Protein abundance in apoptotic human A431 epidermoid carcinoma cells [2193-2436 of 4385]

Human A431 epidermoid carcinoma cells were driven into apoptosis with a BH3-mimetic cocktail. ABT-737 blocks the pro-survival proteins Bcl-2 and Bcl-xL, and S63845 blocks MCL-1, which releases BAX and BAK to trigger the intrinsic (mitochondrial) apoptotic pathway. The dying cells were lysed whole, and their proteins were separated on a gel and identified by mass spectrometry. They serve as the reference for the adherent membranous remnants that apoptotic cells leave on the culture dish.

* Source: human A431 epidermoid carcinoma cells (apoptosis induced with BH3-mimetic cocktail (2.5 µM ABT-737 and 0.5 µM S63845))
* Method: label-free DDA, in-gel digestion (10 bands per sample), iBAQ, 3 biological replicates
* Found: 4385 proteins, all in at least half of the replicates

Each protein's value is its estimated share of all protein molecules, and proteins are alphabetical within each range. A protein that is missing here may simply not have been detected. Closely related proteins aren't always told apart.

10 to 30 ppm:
* AAR2, Protein AAR2 homolog
* AARSD1, Alanyl-tRNA editing protein Aarsd1
* AASDHPPT, L-aminoadipate-semialdehyde dehydrogenase-phosphopantetheinyl transferase
* ABCB7, Iron-sulfur clusters transporter ABCB7, mitochondrial
* ABRAXAS2, BRISC complex subunit Abraxas 2
* ACADSB, Short/branched chain specific acyl-CoA dehydrogenase, mitochondrial
* ACOX1, Peroxisomal acyl-coenzyme A oxidase 1
* ADAR, Double-stranded RNA-specific adenosine deaminase
* ALCAM, CD166 antigen
* ARFGAP1, ADP-ribosylation factor GTPase-activating protein 1
* ARFIP2, Arfaptin-2
* ATP6V1D, V-type proton ATPase subunit D
* ATP6V1F, V-type proton ATPase subunit F
* BPNT2, Golgi-resident adenosine 3',5'-bisphosphate 3'-phosphatase
* BST2, Bone marrow stromal antigen 2
* C11orf68, UPF0696 protein C11orf68
* CASP3, Caspase-3
* CBS, Cystathionine beta-synthase
* CBX1, Chromobox protein homolog 1
* CC2D1A, Coiled-coil and C2 domain-containing protein 1A
* CCAR1, Cell division cycle and apoptosis regulator protein 1
* CCAR2, Cell cycle and apoptosis regulator protein 2
* CCDC22, Coiled-coil domain-containing protein 22
* CETN2/CETN1, Centrin-2
* CFL2, Cofilin-2
* CHMP6, Charged multivesicular body protein 6
* CIAO2A, Cytosolic iron-sulfur assembly component 2A
* CLDN1, Claudin-1
* CLINT1, Clathrin interactor 1
* CLIP1, CAP-Gly domain-containing linker protein 1
* CNOT1, CCR4-NOT transcription complex subunit 1
* CNOT7, CCR4-NOT transcription complex subunit 7
* COMMD9, COMM domain-containing protein 9
* COQ9, Ubiquinone biosynthesis protein COQ9, mitochondrial
* CPSF1, Cleavage and polyadenylation specificity factor subunit 1
* CPSF7, Cleavage and polyadenylation specificity factor subunit 7
* CREB1/ATF1, Cyclic AMP-responsive element-binding protein 1
* CTBP2, C-terminal-binding protein 2
* CWF19L1, CWF19-like protein 1
* CYP2S1, Cytochrome P450 2S1
* DBR1, Lariat debranching enzyme
* DCTN6, Dynactin subunit 6
* DGKA, Diacylglycerol kinase alpha
* DHCR7, 7-dehydrocholesterol reductase
* DHPS, Deoxyhypusine synthase
* DHTKD1, 2-oxoadipate dehydrogenase complex component E1
* DLG1, Disks large homolog 1
* DNAJA3, DnaJ homolog subfamily A member 3, mitochondrial
* DNAJC5, DnaJ homolog subfamily C member 5
* DPP9, Dipeptidyl peptidase 9
* DRG2, Developmentally-regulated GTP-binding protein 2
* DSG2, Desmoglein-2
* EEA1, Early endosome antigen 1
* EIF1B, Eukaryotic translation initiation factor 1b
* EIF4H, Eukaryotic translation initiation factor 4H
* ELP3, Elongator complex protein 3
* EML4, Echinoderm microtubule-associated protein-like 4
* EPHX2, Bifunctional epoxide hydrolase 2
* ERGIC1, Endoplasmic reticulum-Golgi intermediate compartment protein 1
* EXOC4, Exocyst complex component 4
* EXOSC10, Exosome complex component 10
* FAM50A/FAM50B, Protein FAM50A
* FKBP8, Peptidyl-prolyl cis-trans isomerase FKBP8
* FLOT2, Flotillin-2
* FN3KRP, Ketosamine-3-kinase
* GABARAP/GABARAPL1, Gamma-aminobutyric acid receptor-associated protein
* GALK1, Galactokinase
* GINS4, DNA replication complex GINS protein SLD5
* GMPPA, Mannose-1-phosphate guanylyltransferase regulatory subunit alpha
* GNG5, Guanine nucleotide-binding protein G(I)/G(S)/G(O) subunit gamma-5
* GOLGA7, Golgin subfamily A member 7
* GOLM1, Golgi membrane protein 1
* GOLPH3, Golgi phosphoprotein 3
* GPATCH11, G patch domain-containing protein 11
* GSK3B, Glycogen synthase kinase-3 beta
* GSKIP, GSK3B-interacting protein
* GUK1, Guanylate kinase
* HCFC1, Host cell factor 1
* HERC4, Probable E3 ubiquitin-protein ligase HERC4
* HGS, Hepatocyte growth factor-regulated tyrosine kinase substrate
* HLA-C, HLA class I histocompatibility antigen, C alpha chain
* HLA-E, HLA class I histocompatibility antigen, alpha chain E
* HMGN1, Non-histone chromosomal protein HMG-14
* HNRNPH2, Heterogeneous nuclear ribonucleoprotein H2
* HSPA14, Heat shock 70 kDa protein 14
* HUWE1, E3 ubiquitin-protein ligase HUWE1
* IDH3G, Isocitrate dehydrogenase [NAD] subunit gamma, mitochondrial
* IFIT3, Interferon-induced protein with tetratricopeptide repeats 3
* IFIT5, Interferon-induced protein with tetratricopeptide repeats 5
* ILVBL, 2-hydroxyacyl-CoA lyase 2
* IRF3, Interferon regulatory factor 3
* ISG15, Ubiquitin-like protein ISG15
* ITPA, Inosine triphosphate pyrophosphatase
* KPNA3, Importin subunit alpha-4
* KRT18, Keratin, type I cytoskeletal 18
* LAMTOR3, Ragulator complex protein LAMTOR3
* LCLAT1, Lysocardiolipin acyltransferase 1
* LGALS8, Galectin-8
* LRBA, Lipopolysaccharide-responsive and beige-like anchor protein
* LYAR, Cell growth-regulating nucleolar protein
* MAD1L1, Mitotic spindle assembly checkpoint protein MAD1
* MAD2L1, Mitotic spindle assembly checkpoint protein MAD2A
* MAIP1, m-AAA protease-interacting protein 1, mitochondrial
* MAPKAPK3, MAP kinase-activated protein kinase 3
* MBD2, Methyl-CpG-binding domain protein 2
* MCCC1, Methylcrotonoyl-CoA carboxylase subunit alpha, mitochondrial
* MCU, Calcium uniporter protein, mitochondrial
* ME1, NADP-dependent malic enzyme
* MMGT1, ER membrane protein complex subunit 5
* MOB2, MOB kinase activator 2
* MRPL14, Large ribosomal subunit protein uL14m
* MRPL22, Large ribosomal subunit protein uL22m
* MRPL24, Large ribosomal subunit protein uL24m
* MRPL33, Large ribosomal subunit protein bL33m
* MRPL45, Large ribosomal subunit protein mL45
* MRPL55, Large ribosomal subunit protein mL55
* MRPL9, Large ribosomal subunit protein bL9m
* MRPS10, Small ribosomal subunit protein uS10m
* MRPS18B, Small ribosomal subunit protein mS40
* MTFP1, Mitochondrial fission process protein 1
* MYH6, Myosin-6
* MYO1D, Unconventional myosin-Id
* NAPG, Gamma-soluble NSF attachment protein
* NECAP2, Adaptin ear-binding coat-associated protein 2
* NELFB, Negative elongation factor B
* NELFCD, Negative elongation factor C/D
* NFYC, Nuclear transcription factor Y subunit gamma
* NLN, Neurolysin, mitochondrial
* NOL3, Nucleolar protein 3
* NR2C2AP, Nuclear receptor 2C2-associated protein
* NSF, Vesicle-fusing ATPase
* NSUN2, RNA cytosine C(5)-methyltransferase NSUN2
* NUDT16, U8 snoRNA-decapping enzyme
* NUDT9, ADP-ribose pyrophosphatase, mitochondrial
* NUP210, Nuclear pore membrane glycoprotein 210
* NXN, Nucleoredoxin
* OAS3, 2'-5'-oligoadenylate synthase 3
* OGT, UDP-N-acetylglucosamine--peptide N-acetylglucosaminyltransferase 110 kDa subunit
* OPTN, Optineurin
* PAF1, RNA polymerase II-associated factor 1 homolog
* PAIP2, Polyadenylate-binding protein-interacting protein 2
* PAWR, PRKC apoptosis WT1 regulator protein
* PCNP, PEST proteolytic signal-containing nuclear protein
* PDCL3, Phosducin-like protein 3
* PDHX, Pyruvate dehydrogenase protein X component, mitochondrial
* PDS5B, Sister chromatid cohesion protein PDS5 homolog B
* PEA15, Astrocytic phosphoprotein PEA-15
* PFAS, Phosphoribosylformylglycinamidine synthase
* PHLDA3, Pleckstrin homology-like domain family A member 3
* PIGU, GPI-anchor transamidase component PIGU
* PIN1, Peptidyl-prolyl cis-trans isomerase NIMA-interacting 1
* PLEKHF2, Pleckstrin homology domain-containing family F member 2
* PLRG1, Pleiotropic regulator 1
* PLS1, Plastin-1
* POLR2B, DNA-directed RNA polymerase II subunit RPB2
* POLR2C, DNA-directed RNA polymerase II subunit RPB3
* POLR2D, DNA-directed RNA polymerase II subunit RPB4
* POLR2J3/POLR2J2/POLR2J, DNA-directed RNA polymerase II subunit RPB11-b2
* PON2, Serum paraoxonase/arylesterase 2
* PPM1A, Protein phosphatase 1A
* PPP2R5E, Serine/threonine-protein phosphatase 2A 56 kDa regulatory subunit epsilon isoform
* PPP3R1, Calcineurin subunit B type 1
* PRKCI, Protein kinase C iota type
* PRPF6, Pre-mRNA-processing factor 6
* PRPSAP1, Phosphoribosyl pyrophosphate synthase-associated protein 1
* PSMF1, Proteasome inhibitor PI31 subunit
* PTER, N-acetyltaurine hydrolase
* PTRHD1, Putative peptidyl-tRNA hydrolase PTRHD1
* PUS7, Pseudouridylate synthase 7 homolog
* QTRT1, Queuine tRNA-ribosyltransferase catalytic subunit 1
* RAB27B, Ras-related protein Rab-27B
* RAB34, Ras-related protein Rab-34
* RAB9A, Ras-related protein Rab-9A
* RAD21, Double-strand-break repair protein rad21 homolog
* RAD50, DNA repair protein RAD50
* RAP1A, Ras-related protein Rap-1A
* RCL1, RNA 3'-terminal phosphate cyclase-like protein
* RELA, Transcription factor p65
* RFC2, Replication factor C subunit 2
* RNF213, E3 ubiquitin-protein ligase RNF213
* RPIA, Ribose-5-phosphate isomerase
* RPS6KA1, Ribosomal protein S6 kinase alpha-1
* SACM1L, Phosphatidylinositol-3-phosphatase SAC1
* SAFB, Scaffold attachment factor B1
* SAMD9, Sterile alpha motif domain-containing protein 9
* SARG, Specifically androgen-regulated gene protein
* SDF2, Stromal cell-derived factor 2
* SDHC, Succinate dehydrogenase cytochrome b560 subunit, mitochondrial
* SEC14L2, SEC14-like protein 2
* SETD7, Histone-lysine N-methyltransferase SETD7
* SF3B4, Splicing factor 3B subunit 4
* SLC1A4, Neutral amino acid transporter A
* SMC2, Structural maintenance of chromosomes protein 2
* SMC4, Structural maintenance of chromosomes protein 4
* SMDT1, Essential MCU regulator, mitochondrial
* SNAPIN, SNARE-associated protein Snapin
* SNX5, Sorting nexin-5
* SPATS2L, SPATS2-like protein
* SPOUT1, 28S rRNA (uridine-N(3))-methyltransferase
* SPRYD4, SPRY domain-containing protein 4
* SRSF11, Serine/arginine-rich splicing factor 11
* SRSF4, Serine/arginine-rich splicing factor 4
* SSU72, RNA polymerase II subunit A C-terminal domain phosphatase SSU72
* STAG2, Cohesin subunit SA-2
* STT3B, Dolichyl-diphosphooligosaccharide--protein glycosyltransferase subunit STT3B
* SYS1, Protein SYS1 homolog
* TBCE, Tubulin-specific chaperone E
* THOC7, THO complex subunit 7
* TIMM22, Mitochondrial import inner membrane translocase subunit Tim22
* TM9SF2, Transmembrane 9 superfamily member 2
* TM9SF4, Transmembrane 9 superfamily member 4
* TMBIM1, Protein lifeguard 3
* TMED1, Transmembrane emp24 domain-containing protein 1
* TMEM126A, Transmembrane protein 126A
* TMEM165, Putative divalent cation/proton antiporter TMEM165
* TNFAIP2, Tumor necrosis factor alpha-induced protein 2
* TNFAIP8, Tumor necrosis factor alpha-induced protein 8
* TOR1B, Torsin-1B
* TPBG, Trophoblast glycoprotein
* TPMT, Thiopurine S-methyltransferase
* TRMT11, tRNA (guanine(10)-N(2))-methyltransferase TRMT11
* TRMT6, tRNA (adenine(58)-N(1))-methyltransferase non-catalytic subunit TRM6
* TSFM, Elongation factor Ts, mitochondrial
* TSR2, Pre-rRNA-processing protein TSR2 homolog
* TTC9C, Tetratricopeptide repeat protein 9C
* TUBB2A, Tubulin beta-2A chain
* TXNDC9, Thioredoxin domain-containing protein 9
* UBA5, Ubiquitin-like modifier-activating enzyme 5
* UBA7, Ubiquitin-like modifier-activating enzyme 7
* UBE2A, Ubiquitin-conjugating enzyme E2 A
* UBR4, E3 ubiquitin-protein ligase UBR4
* UBXN4, UBX domain-containing protein 4
* UBXN7, UBX domain-containing protein 7
* UGT1A10/UGT1A8/UGT1A7, UDP-glucuronosyltransferase 1A10
* VPS25, Vacuolar protein-sorting-associated protein 25
* VPS45, Vacuolar protein sorting-associated protein 45
* WASHC5, WASH complex subunit 5
* WDR18, WD repeat-containing protein 18
* WTAP, Pre-mRNA-splicing regulator WTAP
* YARS2, Tyrosine--tRNA ligase, mitochondrial
* YTHDF1, YTH domain-containing family protein 1
* YTHDF3, YTH domain-containing family protein 3
* ZNF207, BUB3-interacting and GLEBS motif-containing protein ZNF207
* ZNF326, DBIRD complex subunit ZNF326